CRISPR system Cms endoribonuclease Csm3 (csm3), Mycobacterium tuberculosis

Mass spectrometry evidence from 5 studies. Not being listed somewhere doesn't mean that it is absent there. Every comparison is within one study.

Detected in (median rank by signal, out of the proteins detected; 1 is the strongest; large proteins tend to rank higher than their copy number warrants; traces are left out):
  cultured cells — no. 1100 of 2200 (4 studies, 930 to 1400)

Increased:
  acid stress pH 4.5 vs pH 6.5 — cell lysate of Mycobacterium tuberculosis clinical isolate S169 cultures — 1.8x (n=3)

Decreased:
  acid stress pH 4.5 vs pH 6.5 — culture filtrate of Mycobacterium tuberculosis clinical isolate S169 cultures — quantified only in pH 6.5 (n=3)